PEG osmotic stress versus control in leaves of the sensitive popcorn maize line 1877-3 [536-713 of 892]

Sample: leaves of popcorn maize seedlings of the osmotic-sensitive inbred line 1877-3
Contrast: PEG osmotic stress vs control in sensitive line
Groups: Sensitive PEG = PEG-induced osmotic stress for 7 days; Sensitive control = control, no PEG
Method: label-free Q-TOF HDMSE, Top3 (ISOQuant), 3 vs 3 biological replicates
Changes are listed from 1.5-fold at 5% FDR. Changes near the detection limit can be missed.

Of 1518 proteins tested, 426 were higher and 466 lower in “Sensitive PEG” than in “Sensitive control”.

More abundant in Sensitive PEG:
60S ribosomal protein L27 (LOC100193258): 2.1x, 3/3 agree; Guanosine nucleotide diphosphate dissociation inhibitor (LOC100284832): 2.1x, 3/3 agree; Leukotriene A-4 hydrolase-like protein (ZEAMMB73_Zm00001d034630): 2.1x, 3/3 agree; NADP-dependent oxidoreductase domain-containing protein (LOC100283595): 2.1x, 3/3 agree; Dynamin-related protein 5A (LOC100285412): 2.1x, 3/3 agree; Heat shock protein 90-2 (LOC100272368): 2.1x, 3/3 agree; Tr-type G domain-containing protein (LOC100286309): 2.1x, 3/3 agree; Serine/threonine-protein phosphatase (LOC100283820): 2.1x, 3/3 agree; UspA domain-containing protein (LOC100282815): 2.1x, 3/3 agree; WPP domain-containing protein (LOC100381804): 2.1x, 3/3 agree; glycine--tRNA ligase (ZEAMMB73_Zm00001d003879): 2.1x, 3/3 agree; Phospho-2-dehydro-3-deoxyheptonate aldolase (LOC100501272): 2.1x, 3/3 agree; 60S acidic ribosomal protein P2A (rpp2a-2): 2.1x, 3/3 agree; Eukaryotic translation initiation factor 3 subunit G (LOC100192580): 2.1x, 3/3 agree; Eukaryotic translation initiation factor 2 subunit beta (LOC100193916): 2.1x, 3/3 agree; 4-coumarate--CoA ligase (LOC100304373): 2.1x, 3/3 agree; Eukaryotic translation initiation factor 3 subunit A (LOC542747): 2x, 3/3 agree; 14-3-3-like protein (LOC542285): 2x, 3/3 agree; NADH dehydrogenase [ubiquinone] 1 alpha subcomplex subunit 5_ mitochondrial (LOC100280838): 2x, 3/3 agree; Small ribosomal subunit protein eS1 (LOC100273118): 2x, 3/3 agree; S-(hydroxymethyl)glutathione dehydrogenase (LOC542459): 2x, 3/3 agree; Heat shock 70 kDa protein 5 (LOC100272911): 2x, 3/3 agree.
Prolyl endopeptidase (ZEAMMB73_Zm00001d023749): 2x, 3/3 agree; RNA helicase (LOC542146): 2x, 3/3 agree; Aspartyl protease family protein 2 (LOC100501808): 2x, 3/3 agree; ATP synthase protein MI25 (P09004): 2x, 3/3 agree; Elongation factor 1-delta 1 (LOC100283380): 2x, 3/3 agree; Peptidyl-prolyl cis-trans isomerase (LOC100283115): 2x, 3/3 agree; Elongation factor Tu (LOC100273405): 2x, 3/3 agree; ubiquitinyl hydrolase 1 (LOC100194235): 2x, 3/3 agree; Aminopeptidase (ZEAMMB73_Zm00001d016373): 1.9x, 3/3 agree; NADH:ubiquinone reductase (non-electrogenic) (LOC100275557): 1.9x, 3/3 agree; Carboxypeptidase (LOC100273121): 1.9x, 3/3 agree; Inactive protein FRIGIDA (ZEAMMB73_Zm00001d034858): 1.9x, 3/3 agree; Putative aldehyde dehydrogenase MIS1 (LOC100193220): 1.9x, 3/3 agree; V-type proton ATPase subunit a (LOC100381766): 1.9x, 3/3 agree; Plasma membrane ATPase (LOC100502231): 1.9x, 3/3 agree; Tetratricopeptide repeat (TPR)-containing protein (LOC100274696): 1.9x, 3/3 agree; NADH:ubiquinone oxidoreductase 30kDa subunit domain-containing protein (A0A804R6C0): 1.9x, 3/3 agree; O-methyltransferase ZRP4 (LOC100284287): 1.9x, 3/3 agree; 40S ribosomal protein S24 (LOC542641): 1.9x, 3/3 agree; Dolichyl-diphosphooligosaccharide--protein glycosyltransferase 48 kDa subunit (LOC100191802): 1.9x, 3/3 agree; T-complex protein 1 subunit gamma (LOC100285961): 1.9x, 3/3 agree; 26S protease regulatory subunit 6B (LOC542160): 1.9x, 3/3 agree.
L-ascorbate peroxidase (LOC100194161): 1.9x, 3/3 agree; Coatomer subunit alpha (LOC100384351): 1.9x, 3/3 agree; Alanine--glyoxylate aminotransferase 2 homolog 1 mitochondrial (LOC103631778): 1.9x, 3/3 agree; Heat shock protein 90-2 (LOC103647533): 1.9x, 3/3 agree; 60S ribosomal protein L13 (LOC100282254): 1.9x, 3/3 agree; TRASH domain-containing protein (LOC100283762): 1.9x, 3/3 agree; H(+)-transporting two-sector ATPase (atp8): 1.9x, 3/3 agree; Malic enzyme (LOC542331): 1.9x, 3/3 agree; Vesicle-fusing ATPase (LOC100193565): 1.9x, 3/3 agree; PCI domain-containing protein (LOC100282612): 1.8x, 3/3 agree; Heat shock 70 kDa protein 14 (LOC100285213): 1.8x, 3/3 agree; Succinate dehydrogenase [ubiquinone] flavoprotein subunit_ mitochondrial (LOC100279930): 1.8x, 3/3 agree; Glutathione S-transferase (LOC542734): 1.8x, 3/3 agree; Nascent polypeptide-associated complex subunit alpha-like protein 3 (LOC100217069): 1.8x, 3/3 agree; Eukaryotic translation initiation factor 3 subunit B (LOC100216593): 1.8x, 3/3 agree; NADH-cytochrome b5 reductase (NFR): 1.8x, 3/3 agree; DNA topoisomerase (ATP-hydrolyzing) (LOC103625778): 1.8x, 3/3 agree; TUDOR-SN protein 1 (ZEAMMB73_Zm00001d016640): 1.8x, 3/3 agree; glutathione transferase (LOC541990): 1.8x, 3/3 agree; Citrate synthase (LOC100279573): 1.8x, 3/3 agree; Reactive Intermediate Deaminase A chloroplastic (LOC100273379): 1.8x, 3/3 agree; Polyphenol oxidase chloroplastic (ZEAMMB73_Zm00001d049407): 1.8x, 3/3 agree.
Actin-depolymerizing factor 3 (ADF3): 1.8x, 3/3 agree; VWFA domain-containing protein (LOC100284967): 1.8x, 3/3 agree; Glucose-6-phosphate 1-dehydrogenase (LOC100284317): 1.8x, 3/3 agree; Protein SGT1 homolog (LOC100282745): 1.8x, 3/3 agree; 60S ribosomal protein L4-1 (ZEAMMB73_Zm00001d013076): 1.8x, 3/3 agree; Eukaryotic translation initiation factor 3 subunit D (LOC100273610): 1.8x, 3/3 agree; Alpha/beta-Hydrolases superfamily protein (LOC100280362): 1.8x, 3/3 agree; Acireductone dioxygenase (LOC100216585): 1.8x, 3/3 agree; DEAD-box ATP-dependent RNA helicase 8 (LOC100272835): 1.8x, 3/3 agree; Coatomer subunit alpha (LOC100192909): 1.8x, 3/3 agree; leucine--tRNA ligase (LOC103647355): 1.8x, 3/3 agree; prolyl aminopeptidase (A0A804ML65): 1.8x, 3/3 agree; Peripheral subunit-binding (PSBD) domain-containing protein (LOC100283617): 1.7x, 3/3 agree; Coatomer subunit beta' (LOC103654814): 1.7x, 3/3 agree; Peptidyl-prolyl cis-trans isomerase (LOC103653580): 1.7x, 3/3 agree; H(+)-exporting diphosphatase (LOC103635138): 1.7x, 3/3 agree; T-complex protein 1 subunit gamma (LOC103654781): 1.7x, 3/3 agree; Adenosine kinase (LOC103646212): 1.7x, 3/3 agree; CCT-theta (K7UCH1): 1.7x, 3/3 agree; Cell division cycle protein 48 (LOC100382880): 1.7x, 3/3 agree; ATP-dependent 6-phosphofructokinase (LOC103630633): 1.7x, 3/3 agree; ubiquitinyl hydrolase 1 (LOC100383827): 1.7x, 3/3 agree.
Glycylpeptide N-tetradecanoyltransferase (LOC100283890): 1.7x, 3/3 agree.

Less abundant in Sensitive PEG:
Alternative NAD(P)H-ubiquinone oxidoreductase C1_ chloroplastic/mitochondrial (LOC100282489): 2.8x, 3/3 agree; beta-galactosidase (A0A804NE52): 2.8x, 3/3 agree; SHSP domain-containing protein (LOC100281798): 2.8x, 3/3 agree; Glutathione reductase (LOC541986): 2.8x, 3/3 agree; SOUL heme-binding family protein (LOC100273729): 2.8x, 3/3 agree; Dihydrolipoamide acetyltransferase component of pyruvate dehydrogenase complex (LOC100274483): 2.7x, 3/3 agree; 4-hydroxy-7-methoxy-3-oxo-3,4-dihydro-2H-1,4-benzoxazin-2-yl glucoside beta-D-glucosidase 2, chloroplastic (GLU2): 2.7x, 3/3 agree; Beta-D-xylosidase 4 (LOC100279996): 2.7x, 3/3 agree; Alpha-galactosidase (A0A804N6L9): 2.7x, 3/3 agree; thioredoxin-dependent peroxiredoxin (A0A804NRX6): 2.7x, 3/3 agree; Tryptophan synthase beta chain-like PALP domain-containing protein (LOC100191348): 2.7x, 3/3 agree; Single-stranded DNA-binding protein WHY1, chloroplastic (WHY1): 2.7x, 3/3 agree; thioredoxin-dependent peroxiredoxin (LOC100283690): 2.7x, 3/3 agree; Outer envelope pore protein 24A chloroplastic (LOC100382679): 2.7x, 3/3 agree; Malonyl CoA-acyl carrier protein transacylase (LOC100283964): 2.6x, 3/3 agree; Tubulin alpha chain (LOC542395): 2.6x, 3/3 agree; Cysteine protease 1 (LOC100283284): 2.6x, 3/3 agree; Aquaporin PIP2-2 (PIP2-2): 2.6x, 3/3 agree; 5'-methylthioadenosine/S-adenosylhomocysteine nucleosidase 2 (ZEAMMB73_Zm00001d031621): 2.6x, 3/3 agree; 6_7-dimethyl-8-ribityllumazine synthase (LOC100283301): 2.6x, 3/3 agree; Protease Do-like 2 chloroplastic (LOC100280147): 2.6x, 3/3 agree; geranylgeranyl diphosphate reductase (LOC100283007): 2.6x, 3/3 agree.
SAM domain family protein (LOC100280473): 2.6x, 3/3 agree; HP domain-containing protein (LOC100273789): 2.6x, 2/2 agree; 3-isopropylmalate dehydrogenase (ZEAMMB73_Zm00001d002880): 2.6x, 3/3 agree; Elongation factor Tu (LOC100284040): 2.5x, 3/3 agree; protein-disulfide reductase (ZEAMMB73_Zm00001d029457): 2.5x, 3/3 agree; Acyltransferase (LOC100191512): 2.5x, 3/3 agree; Eukaryotic aspartyl protease family protein (LOC100191400): 2.5x, 3/3 agree; non-reducing end alpha-L-arabinofuranosidase (ZEAMMB73_Zm00001d044648): 2.5x, 3/3 agree; Glyoxylate/succinic semialdehyde reductase 1 (LOC100282207): 2.5x, 3/3 agree; inorganic diphosphatase (LOC100272927): 2.5x, 3/3 agree; Chaperonin10 (LOC100383971): 2.5x, 3/3 agree; Chaperonin (ZEAMMB73_Zm00001d005812): 2.5x, 3/3 agree; Ribosomal protein (LOC100283907): 2.5x, 3/3 agree; phosphoglucomutase (alpha-D-glucose-1_6-bisphosphate-dependent) (LOC103651489): 2.5x, 3/3 agree; Dirigent protein (ZEAMMB73_Zm00001d004753): 2.5x, 2/2 agree; Mitochondrial dicarboxylate/tricarboxylate transporter DTC (LOC100274318): 2.5x, 3/3 agree; Subtilisin-like protease SBT1.4 (LOC100279566): 2.4x, 3/3 agree; Pectinesterase (LOC100280285): 2.4x, 3/3 agree; Elongation factor Tu (LOC100283194): 2.4x, 3/3 agree; Heat shock protein 90-5 chloroplastic (LOC100279992): 2.4x, 3/3 agree; Actin-7 (LOC100304239): 2.4x, 3/3 agree; D-3-phosphoglycerate dehydrogenase (LOC100280688): 2.4x, 3/3 agree.
MPBQ/MBSQ family SAM-binding methyltransferase profile domain-containing protein (LOC100284931): 2.4x, 3/3 agree; Stearoyl-acyl-carrier-protein desaturase1 (LOC100191672): 2.4x, 3/3 agree; Large ribosomal subunit protein uL4c (ZEAMMB73_Zm00001d028542): 2.4x, 3/3 agree; Beta-fructofuranosidase (LOC542324): 2.4x, 3/3 agree; Heat shock 70 kDa protein 6 chloroplastic (ZEAMMB73_Zm00001d033591): 2.4x, 3/3 agree; NTF2 domain-containing protein (LOC103653216): 2.3x, 3/3 agree; Uncharacterized protein (A0A804PM63): 2.3x, 3/3 agree; Putative beta-D-xylosidase 6 (ZEAMMB73_Zm00001d002853): 2.3x, 3/3 agree; Malate dehydrogenase (ZEAMMB73_Zm00001d034241): 2.3x, 3/3 agree; Putative carboxylesterase 2 (LOC100283424): 2.3x, 3/3 agree; tryptophan synthase (LOC100170238): 2.3x, 3/3 agree; Tubulin beta chain (LOC100502086): 2.3x, 3/3 agree; Thioredoxin reductase (LOC100284045): 2.3x, 3/3 agree; Elongation factor 1-beta (LOC100282885): 2.3x, 3/3 agree; Protein TIC110 chloroplastic (LOC100273973): 2.3x, 3/3 agree; Enoyl-[acyl-carrier-protein] reductase (LOC100192829): 2.3x, 3/3 agree; NAD(P)H dehydrogenase (quinone) (LOC100285601): 2.3x, 3/3 agree; PRA1 family protein (LOC100282099): 2.3x, 3/3 agree; Pathogenesis-related protein 10 (LOC100192117): 2.3x, 3/3 agree; Triosephosphate isomerase_ cytosolic (A0A804QKB1): 2.2x, 3/3 agree; glycerophosphodiester phosphodiesterase (LOC103627358): 2.2x, 3/3 agree; Strictosidine synthase 3 (ZEAMMB73_Zm00001d020306): 2.2x, 3/3 agree.
glutamate synthase (ferredoxin) (LOC542710): 2.2x, 3/3 agree; Transketolase, chloroplastic (Q7SIC9): 2.2x, 3/3 agree; Aminotransferase class I/classII domain-containing protein (LOC100282625): 2.2x, 3/3 agree; Chaperonin (LOC100191248): 2.2x, 3/3 agree; GDSL esterase/lipase (LOC100191178): 2.2x, 3/3 agree; Chaperonin 60 subunit beta 2 chloroplastic (ZEAMMB73_Zm00001d035937): 2.2x, 3/3 agree; Dihydrolipoamide acetyltransferase component of pyruvate dehydrogenase complex (LOC100279373): 2.2x, 3/3 agree; Peroxidase (ZEAMMB73_Zm00001d042022): 2.2x, 3/3 agree; UDP-glucose 6-dehydrogenase (LOC100285497): 2.2x, 3/3 agree; Glutamine synthetase (gln1-3): 2.1x, 3/3 agree; Glycine cleavage system P protein (LOC541946): 2.1x, 3/3 agree; Pyruvate kinase (LOC103644177): 2.1x, 3/3 agree; Dihydrolipoyl dehydrogenase (LOC100381818): 2.1x, 3/3 agree; Fasciclin-like arabinogalactan protein 7 (LOC100281475): 2.1x, 3/3 agree; peptide-methionine (S)-S-oxide reductase (LOC100285733): 2.1x, 3/3 agree; Methyl binding domain 106 (mbd106): 2.1x, 3/3 agree; 3-oxoacyl-[acyl-carrier-protein] synthase (LOC100279917): 2.1x, 3/3 agree; hydroxymethylbilane synthase (LOC100284619): 2.1x, 3/3 agree; Delta-aminolevulinic acid dehydratase (ZEAMMB73_Zm00001d014715): 2.1x, 3/3 agree; Nicalin (LOC100280679): 2.1x, 2/2 agree; NADP-dependent oxidoreductase domain-containing protein (A0A804PV74): 2.1x, 3/3 agree; DPP6 N-terminal domain-like protein (LOC103625729): 2x, 3/3 agree.
Dihydrolipoyl dehydrogenase (LOC100383599): 2x, 3/3 agree.